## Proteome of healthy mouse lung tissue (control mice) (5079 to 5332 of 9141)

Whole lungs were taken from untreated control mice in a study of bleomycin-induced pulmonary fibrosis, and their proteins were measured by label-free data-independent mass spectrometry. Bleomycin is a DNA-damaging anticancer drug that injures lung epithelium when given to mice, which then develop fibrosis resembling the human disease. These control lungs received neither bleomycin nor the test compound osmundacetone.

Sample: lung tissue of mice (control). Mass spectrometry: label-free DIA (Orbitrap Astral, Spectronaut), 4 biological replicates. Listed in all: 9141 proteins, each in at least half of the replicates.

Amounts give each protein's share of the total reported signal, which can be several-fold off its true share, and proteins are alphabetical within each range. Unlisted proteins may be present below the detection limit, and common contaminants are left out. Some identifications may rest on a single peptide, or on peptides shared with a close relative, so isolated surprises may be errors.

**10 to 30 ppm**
{"Gene": "Abcb8", "Protein": "Mitochondrial potassium channel ATP-binding subunit"}
{"Gene": "Abcc4", "Protein": "ATP-binding cassette sub-family C member 4"}
{"Gene": "Ablim2", "Protein": "Actin-binding LIM protein 2"}
{"Gene": "Acad11", "Protein": "Acyl-CoA dehydrogenase family member 11"}
{"Gene": "Acvr1b", "Protein": "Activin receptor type-1B"}
{"Gene": "Adck1", "Protein": "AarF domain-containing protein kinase 1"}
{"Gene": "Adi1", "Protein": "Acireductone dioxygenase"}
{"Gene": "Adprm", "Protein": "Manganese-dependent ADP-ribose/CDP-alcohol diphosphatase"}
{"Gene": "Afap1l2", "Protein": "Actin filament-associated protein 1-like 2"}
{"Gene": "Agfg2", "Protein": "Arf-GAP domain and FG repeat-containing protein 2"}
{"Gene": "Agpat2", "Protein": "1-acyl-sn-glycerol-3-phosphate acyltransferase beta"}
{"Gene": "Akap10", "Protein": "A-kinase anchor protein 10, mitochondrial"}
{"Gene": "Akt3", "Protein": "RAC-gamma serine/threonine-protein kinase"}
{"Gene": "Aktip", "Protein": "AKT-interacting protein"}
{"Gene": "Alox5", "Protein": "Polyunsaturated fatty acid 5-lipoxygenase"}
{"Gene": "Ank2", "Protein": "Ankyrin-2"}
{"Gene": "Ap1s3", "Protein": "AP-1 complex subunit sigma-3"}
{"Gene": "Ap4m1", "Protein": "AP-4 complex subunit mu-1"}
{"Gene": "Arhgap10", "Protein": "Rho GTPase-activating protein 10"}
{"Gene": "Arhgef25", "Protein": "Rho guanine nucleotide exchange factor 25"}
{"Gene": "Arhgef28", "Protein": "Rho guanine nucleotide exchange factor 28"}
{"Gene": "Armcx3", "Protein": "Armadillo repeat-containing X-linked protein 3"}
{"Gene": "Arrb2", "Protein": "Beta-arrestin-2"}
{"Gene": "Ascc3", "Protein": "Activating signal cointegrator 1 complex subunit 3"}
{"Gene": "Atf7ip", "Protein": "Activating transcription factor 7-interacting protein 1"}
{"Gene": "Atg12", "Protein": "Ubiquitin-like protein ATG12"}
{"Gene": "Atp2c1", "Protein": "Calcium-transporting ATPase type 2C member 1"}
{"Gene": "Atpaf1", "Protein": "ATP synthase mitochondrial F1 complex assembly factor 1"}
{"Gene": "Atxn3", "Protein": "Ataxin-3"}
{"Gene": "B4galt1", "Protein": "Beta-1,4-galactosyltransferase 1"}
{"Gene": "Bbs2", "Protein": "BBSome complex member BBS2"}
{"Gene": "Bcas3", "Protein": "BCAS3 microtubule associated cell migration factor"}
{"Gene": "Bin3", "Protein": "Bridging integrator 3"}
{"Gene": "Bloc1s3", "Protein": "Biogenesis of lysosome-related organelles complex 1 subunit 3"}
{"Gene": "Bod1", "Protein": "Biorientation of chromosomes in cell division protein 1"}
{"Gene": "C2", "Protein": "Complement C2"}
{"Gene": "C2cd2", "Protein": "C2 domain-containing protein 2"}
{"Gene": "Cant1", "Protein": "Soluble calcium-activated nucleotidase 1"}
{"Gene": "Capn5", "Protein": "Calpain-5"}
{"Gene": "Ccdc12", "Protein": "Coiled-coil domain-containing protein 12"}
{"Gene": "Ccdc51", "Protein": "Mitochondrial potassium channel"}
{"Gene": "Ccn2", "Protein": "CCN family member 2"}
{"Gene": "Cdc34", "Protein": "Ubiquitin-conjugating enzyme E2 R1"}
{"Gene": "Cdk12", "Protein": "Cyclin-dependent kinase 12"}
{"Gene": "Cdk7", "Protein": "Cyclin-dependent kinase 7"}
{"Gene": "Chid1", "Protein": "Chitinase domain-containing protein 1"}
{"Gene": "Chlsn", "Protein": "Cholesin"}
{"Gene": "Chm", "Protein": "Rab proteins geranylgeranyltransferase component A 1"}
{"Gene": "Cln3", "Protein": "Battenin"}
{"Gene": "Cln5", "Protein": "Bis(monoacylglycero)phosphate synthase CLN5"}
{"Gene": "Cmc1", "Protein": "COX assembly mitochondrial protein homolog"}
{"Gene": "Cnot11", "Protein": "CCR4-NOT transcription complex subunit 11"}
{"Gene": "Copz2", "Protein": "Coatomer subunit zeta-2"}
{"Gene": "Crocc", "Protein": "Rootletin"}
{"Gene": "Csgalnact2", "Protein": "Chondroitin sulfate N-acetylgalactosaminyltransferase 2"}
{"Gene": "Ctse", "Protein": "Cathepsin E"}
{"Gene": "Cux1", "Protein": "Homeobox protein cut-like 1"}
{"Gene": "Cyth2", "Protein": "Cytohesin-2"}
{"Gene": "Ddr2", "Protein": "Discoidin domain-containing receptor 2"}
{"Gene": "Ddrgk1", "Protein": "DDRGK domain-containing protein 1"}
{"Gene": "Dedd", "Protein": "Death effector domain-containing protein"}
{"Gene": "Dgka", "Protein": "Diacylglycerol kinase alpha"}
{"Gene": "Dhfr", "Protein": "Dihydrofolate reductase"}
{"Gene": "Dhx32", "Protein": "Putative pre-mRNA-splicing factor ATP-dependent RNA helicase DHX32"}
{"Gene": "Dimt1", "Protein": "Dimethyladenosine transferase"}
{"Gene": "Dlg3", "Protein": "Disks large homolog 3"}
{"Gene": "Dpagt1", "Protein": "UDP-N-acetylglucosamine--dolichyl-phosphate N-acetylglucosaminephosphotransferase"}
{"Gene": "Dut", "Protein": "Deoxyuridine 5'-triphosphate nucleotidohydrolase"}
{"Gene": "Dvl3", "Protein": "Segment polarity protein dishevelled homolog DVL-3"}
{"Gene": "Ear1", "Protein": "Eosinophil cationic protein 1"}
{"Gene": "Edc3", "Protein": "Enhancer of mRNA-decapping protein 3"}
{"Gene": "Eif1ad", "Protein": "Probable RNA-binding protein EIF1AD"}
{"Gene": "Elmod2", "Protein": "ELMO domain-containing protein 2"}
{"Gene": "F9", "Protein": "Coagulation factor IX"}
{"Gene": "Fam171a2", "Protein": "Protein FAM171A2"}
{"Gene": "Fcgr2", "Protein": "Low affinity immunoglobulin gamma Fc region receptor II"}
{"Gene": "Fes", "Protein": "Tyrosine-protein kinase Fes/Fps"}
{"Gene": "Fgfr3", "Protein": "Fibroblast growth factor receptor 3"}
{"Gene": "Frem2", "Protein": "FRAS1-related extracellular matrix protein 2"}
{"Gene": "Gap43", "Protein": "Neuromodulin"}
{"Gene": "Gatad2a", "Protein": "Transcriptional repressor p66 alpha"}
{"Gene": "Gbp3", "Protein": "Guanylate-binding protein 3"}
{"Gene": "Gcc2", "Protein": "GRIP and coiled-coil domain-containing protein 2"}
{"Gene": "Gfm2", "Protein": "Ribosome-releasing factor 2, mitochondrial"}
{"Gene": "Ghdc", "Protein": "GH3 domain-containing protein"}
{"Gene": "Gimap5", "Protein": "GTPase IMAP family member 5"}
{"Gene": "Gla", "Protein": "Alpha-galactosidase A"}
{"Gene": "Gm12695", "Protein": "Uncharacterized protein C1orf87 homolog"}
{"Gene": "Grtp1", "Protein": "Growth hormone-regulated TBC protein 1"}
{"Gene": "Hexim1", "Protein": "Protein HEXIM1"}
{"Gene": "Hgfac", "Protein": "Hepatocyte growth factor activator serine protease"}
{"Gene": "Hid1", "Protein": "Protein HID1"}
{"Gene": "Ifit2", "Protein": "Interferon-induced protein with tetratricopeptide repeats 2"}
{"Gene": "Ifnar2", "Protein": "Interferon alpha/beta receptor 2"}
{"Gene": "Irf2", "Protein": "Interferon regulatory factor 2"}
{"Gene": "Isg20", "Protein": "Interferon-stimulated gene 20 kDa protein"}
{"Gene": "Itpka", "Protein": "Inositol-trisphosphate 3-kinase A"}
{"Gene": "Jagn1", "Protein": "Protein jagunal homolog 1"}
{"Gene": "Keap1", "Protein": "Kelch-like ECH-associated protein 1"}
{"Gene": "Kifbp", "Protein": "KIF-binding protein"}
{"Gene": "Krit1", "Protein": "Krev interaction trapped protein 1"}
{"Gene": "Lbp", "Protein": "Lipopolysaccharide-binding protein"}
{"Gene": "Lmbrd1", "Protein": "Lysosomal cobalamin transport escort protein LMBD1"}
{"Gene": "Lrp1b", "Protein": "Low-density lipoprotein receptor-related protein 1B"}
{"Gene": "Lrp6", "Protein": "Low-density lipoprotein receptor-related protein 6"}
{"Gene": "Lsg1", "Protein": "Large subunit GTPase 1 homolog"}
{"Gene": "Luc7l", "Protein": "Putative RNA-binding protein Luc7-like 1"}
{"Gene": "Malt1", "Protein": "Mucosa-associated lymphoid tissue lymphoma translocation protein 1 homolog"}
{"Gene": "Man1b1", "Protein": "Endoplasmic reticulum mannosyl-oligosaccharide 1,2-alpha-mannosidase"}
{"Gene": "Map3k6", "Protein": "Mitogen-activated protein kinase kinase kinase 6"}
{"Gene": "Masp2", "Protein": "Mannan-binding lectin serine protease 2"}
{"Gene": "Mcm6", "Protein": "DNA replication licensing factor MCM6"}
{"Gene": "Mff", "Protein": "Mitochondrial fission factor"}
{"Gene": "Mgat1", "Protein": "Alpha-1,3-mannosyl-glycoprotein 2-beta-N-acetylglucosaminyltransferase"}
{"Gene": "Micu1", "Protein": "Calcium uptake protein 1, mitochondrial"}
{"Gene": "Mill2", "Protein": "MHC class I-like protein MILL2"}
{"Gene": "Mindy3", "Protein": "Ubiquitin carboxyl-terminal hydrolase MINDY-3"}
{"Gene": "Minpp1", "Protein": "Multiple inositol polyphosphate phosphatase 1"}
{"Gene": "Mkln1", "Protein": "Muskelin"}
{"Gene": "Mknk2", "Protein": "MAP kinase-interacting serine/threonine-protein kinase 2"}
{"Gene": "Mmp8", "Protein": "Neutrophil collagenase"}
{"Gene": "Mocos", "Protein": "Molybdenum cofactor sulfurase"}
{"Gene": "Mov10", "Protein": "Putative helicase MOV-10"}
{"Gene": "Mras", "Protein": "Ras-related protein M-Ras"}
{"Gene": "Mrpl10", "Protein": "Large ribosomal subunit protein uL10m"}
{"Gene": "Mrpl4", "Protein": "Large ribosomal subunit protein uL4m"}
{"Gene": "Mrpl45", "Protein": "Large ribosomal subunit protein mL45"}
{"Gene": "Mrps5", "Protein": "Small ribosomal subunit protein uS5m"}
{"Gene": "Mycbp2", "Protein": "E3 ubiquitin-protein ligase MYCBP2"}
{"Gene": "Myo1f", "Protein": "Unconventional myosin-If"}
{"Gene": "Nacc1", "Protein": "Nucleus accumbens-associated protein 1"}
{"Gene": "Necap1", "Protein": "Adaptin ear-binding coat-associated protein 1"}
{"Gene": "Nfkbib", "Protein": "NF-kappa-B inhibitor beta"}
{"Gene": "Nktr", "Protein": "NK-tumor recognition protein"}
{"Gene": "Nmral1", "Protein": "NmrA-like family domain-containing protein 1"}
{"Gene": "Nod1", "Protein": "Nucleotide-binding oligomerization domain-containing protein 1"}
{"Gene": "Ntaq1", "Protein": "Protein N-terminal glutamine amidohydrolase"}
{"Gene": "Ntpcr", "Protein": "Cancer-related nucleoside-triphosphatase homolog"}
{"Gene": "Obscn", "Protein": "Obscurin"}
{"Gene": "Ocrl", "Protein": "Inositol polyphosphate 5-phosphatase OCRL"}
{"Gene": "Ogfrl1", "Protein": "Opioid growth factor receptor-like protein 1"}
{"Gene": "Otulin", "Protein": "Ubiquitin thioesterase otulin"}
{"Gene": "P01636", "Protein": "Ig kappa chain V-V region MOPC 149"}
{"Gene": "P4ha2", "Protein": "Prolyl 4-hydroxylase subunit alpha-2"}
{"Gene": "Pacrg", "Protein": "Parkin coregulated gene protein homolog"}
{"Gene": "Papola", "Protein": "Poly(A) polymerase alpha"}
{"Gene": "Pex19", "Protein": "Peroxisomal biogenesis factor 19"}
{"Gene": "Pgpep1", "Protein": "Pyroglutamyl-peptidase 1"}
{"Gene": "Phospho1", "Protein": "Phosphoethanolamine/phosphocholine phosphatase"}
{"Gene": "Pigu", "Protein": "GPI-anchor transamidase component PIGU"}
{"Gene": "Pilrb2", "Protein": "Paired immunoglobulin-like type 2 receptor beta-2"}
{"Gene": "Plekhg3", "Protein": "Pleckstrin homology domain-containing family G member 3"}
{"Gene": "Plekhh2", "Protein": "Pleckstrin homology domain-containing family H member 2"}
{"Gene": "Plxna4", "Protein": "Plexin-A4"}
{"Gene": "Pnisr", "Protein": "Arginine/serine-rich protein PNISR"}
{"Gene": "Poc5", "Protein": "Centrosomal protein POC5"}
{"Gene": "Pogz", "Protein": "Pogo transposable element with ZNF domain"}
{"Gene": "Polr2j", "Protein": "DNA-directed RNA polymerase II subunit RPB11"}
{"Gene": "Polr3e", "Protein": "DNA-directed RNA polymerase III subunit RPC5"}
{"Gene": "Pomgnt2", "Protein": "Protein O-linked-mannose beta-1,4-N-acetylglucosaminyltransferase 2"}
{"Gene": "Ppfia2", "Protein": "Liprin-alpha-2"}
{"Gene": "Ppp2r5b", "Protein": "Serine/threonine-protein phosphatase 2A 56 kDa regulatory subunit beta isoform"}
{"Gene": "Pptc7", "Protein": "Protein phosphatase PTC7 homolog"}
{"Gene": "Prkar1b", "Protein": "cAMP-dependent protein kinase type I-beta regulatory subunit"}
{"Gene": "Prkdc", "Protein": "DNA-dependent protein kinase catalytic subunit"}
{"Gene": "Proc", "Protein": "Vitamin K-dependent protein C"}
{"Gene": "Pros1", "Protein": "Vitamin K-dependent protein S"}
{"Gene": "Ptges", "Protein": "Prostaglandin E synthase"}
{"Gene": "Ptk2b", "Protein": "Protein-tyrosine kinase 2-beta"}
{"Gene": "Ptpmt1", "Protein": "Phosphatidylglycerophosphatase and protein-tyrosine phosphatase 1"}
{"Gene": "Ptpn13", "Protein": "Tyrosine-protein phosphatase non-receptor type 13"}
{"Gene": "Qpct", "Protein": "Glutaminyl-peptide cyclotransferase"}
{"Gene": "Rab11a", "Protein": "Ras-related protein Rab-11A"}
{"Gene": "Rapgef2", "Protein": "Rap guanine nucleotide exchange factor 2"}
{"Gene": "Rapgef3", "Protein": "Rap guanine nucleotide exchange factor 3"}
{"Gene": "Rasgrf2", "Protein": "Ras-specific guanine nucleotide-releasing factor 2"}
{"Gene": "Rasl12", "Protein": "Ras-like protein family member 12"}
{"Gene": "Rbsn", "Protein": "Rabenosyn-5"}
{"Gene": "Rcor1", "Protein": "REST corepressor 1"}
{"Gene": "Rem1", "Protein": "GTP-binding protein REM 1"}
{"Gene": "Rfc2", "Protein": "Replication factor C subunit 2"}
{"Gene": "Rfx1", "Protein": "MHC class II regulatory factor RFX1"}
{"Gene": "Rhoj", "Protein": "Rho-related GTP-binding protein RhoJ"}
{"Gene": "Rint1", "Protein": "RAD50-interacting protein 1"}
{"Gene": "Rit1", "Protein": "GTP-binding protein Rit1"}
{"Gene": "Rnaseh2a", "Protein": "Ribonuclease H2 subunit A"}
{"Gene": "Rrm1", "Protein": "Ribonucleoside-diphosphate reductase large subunit"}
{"Gene": "Rrp12", "Protein": "RRP12-like protein"}
{"Gene": "Rtf1", "Protein": "RNA polymerase-associated protein RTF1 homolog"}
{"Gene": "Rtf2", "Protein": "Replication termination factor 2"}
{"Gene": "Rtn4ip1", "Protein": "NAD(P)H oxidoreductase RTN4IP1, mitochondrial"}
{"Gene": "Sap130", "Protein": "Histone deacetylase complex subunit SAP130"}
{"Gene": "Selenos", "Protein": "Selenoprotein S"}
{"Gene": "Sema3e", "Protein": "Semaphorin-3E"}
{"Gene": "Septin1", "Protein": "Septin-1"}
{"Gene": "Serpina3b", "Protein": "Serine protease inhibitor A3B"}
{"Gene": "Shroom4", "Protein": "Protein Shroom4"}
{"Gene": "Sin3b", "Protein": "Paired amphipathic helix protein Sin3b"}
{"Gene": "Sirt7", "Protein": "NAD-dependent protein deacetylase sirtuin-7"}
{"Gene": "Slc14a1", "Protein": "Urea transporter 1"}
{"Gene": "Slc16a10", "Protein": "Monocarboxylate transporter 10"}
{"Gene": "Slc24a4", "Protein": "Sodium/potassium/calcium exchanger 4"}
{"Gene": "Slc25a31", "Protein": "ADP/ATP translocase 4"}
{"Gene": "Slc30a9", "Protein": "Proton-coupled zinc antiporter SLC30A9, mitochondrial"}
{"Gene": "Slc39a10", "Protein": "Zinc transporter ZIP10"}
{"Gene": "Smad4", "Protein": "Mothers against decapentaplegic homolog 4"}
{"Gene": "Snapin", "Protein": "SNARE-associated protein Snapin"}
{"Gene": "Sos2", "Protein": "Son of sevenless homolog 2"}
{"Gene": "Spata6l", "Protein": "Spermatogenesis associated 6-like protein"}
{"Gene": "Spns1", "Protein": "Protein spinster homolog 1"}
{"Gene": "Stard8", "Protein": "StAR-related lipid transfer protein 8"}
{"Gene": "Stbd1", "Protein": "Starch-binding domain-containing protein 1"}
{"Gene": "Stim2", "Protein": "Stromal interaction molecule 2"}
{"Gene": "Stk38l", "Protein": "Serine/threonine-protein kinase 38-like"}
{"Gene": "Szrd1", "Protein": "SUZ RNA-binding domain-containing"}
{"Gene": "Taf7", "Protein": "Transcription initiation factor TFIID subunit 7"}
{"Gene": "Tamm41", "Protein": "Phosphatidate cytidylyltransferase, mitochondrial"}
{"Gene": "Tbc1d10c", "Protein": "Carabin"}
{"Gene": "Tbc1d4", "Protein": "TBC1 domain family member 4"}
{"Gene": "Tbc1d9", "Protein": "TBC1 domain family member 9"}
{"Gene": "Tep1", "Protein": "Telomerase protein component 1"}
{"Gene": "Tgfbr2", "Protein": "TGF-beta receptor type-2"}
{"Gene": "Thap11", "Protein": "THAP domain-containing protein 11"}
{"Gene": "Thbs3", "Protein": "Thrombospondin-3"}
{"Gene": "Thtpa", "Protein": "Thiamine-triphosphatase"}
{"Gene": "Tial1", "Protein": "Nucleolysin TIAR"}
{"Gene": "Timm8b", "Protein": "Mitochondrial import inner membrane translocase subunit Tim8 B"}
{"Gene": "Tmem41b", "Protein": "Transmembrane protein 41B"}
{"Gene": "Tmem47", "Protein": "Transmembrane protein 47"}
{"Gene": "Trabd", "Protein": "TraB domain-containing protein"}
{"Gene": "Traf2", "Protein": "TNF receptor-associated factor 2"}
{"Gene": "Triap1", "Protein": "TP53-regulated inhibitor of apoptosis 1"}
{"Gene": "Trim2", "Protein": "Tripartite motif-containing protein 2"}
{"Gene": "Trim26", "Protein": "Tripartite motif-containing protein 26"}
{"Gene": "Trio", "Protein": "Triple functional domain protein"}
{"Gene": "Trir", "Protein": "Telomerase RNA component interacting RNase"}
{"Gene": "Trmt5", "Protein": "tRNA (guanine(37)-N(1))-methyltransferase"}
{"Gene": "Ttc7b", "Protein": "Tetratricopeptide repeat protein 7B"}
{"Gene": "Ube2a", "Protein": "Ubiquitin-conjugating enzyme E2 A"}
{"Gene": "Ubfd1", "Protein": "Ubiquitin domain-containing protein UBFD1"}
{"Gene": "Upk1b", "Protein": "Uroplakin-1b"}
{"Gene": "Uqcc3", "Protein": "Ubiquinol-cytochrome-c reductase complex assembly factor 3"}
{"Gene": "Urah", "Protein": "5-hydroxyisourate hydrolase"}
{"Gene": "Utp15", "Protein": "U3 small nucleolar RNA-associated protein 15 homolog"}
{"Gene": "Vcan", "Protein": "Versican core protein"}
{"Gene": "Wdr20", "Protein": "WD repeat-containing protein 20"}
{"Gene": "Wdr54", "Protein": "WD repeat-containing protein 54"}
{"Gene": "Whr1", "Protein": "Winged helix repair factor 1"}
{"Gene": "Wipf2", "Protein": "WAS/WASL-interacting protein family member 2"}
{"Gene": "Yipf6", "Protein": "Protein YIPF6"}
{"Gene": "Zfpl1", "Protein": "Zinc finger protein-like 1"}
{"Gene": "Zfyve16", "Protein": "Zinc finger FYVE domain-containing protein 16"}
{"Gene": "Zfyve21", "Protein": "Zinc finger FYVE domain-containing protein 21"}
{"Gene": "Znf326", "Protein": "DBIRD complex subunit ZNF326"}